cysS – cysteine--tRNA ligase, Vibrio parahaemolyticus

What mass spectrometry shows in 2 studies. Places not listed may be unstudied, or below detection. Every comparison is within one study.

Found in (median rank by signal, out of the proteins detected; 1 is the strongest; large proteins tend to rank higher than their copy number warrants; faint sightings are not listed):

- biofilm; rank 160 of 1600 (1 study)
- cultured cells; rank 200 of 2200 (1 study)

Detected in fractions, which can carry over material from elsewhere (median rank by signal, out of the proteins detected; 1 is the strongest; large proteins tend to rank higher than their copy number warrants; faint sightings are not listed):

- cultured cells, culture medium; rank 270 of 1200 (1 study)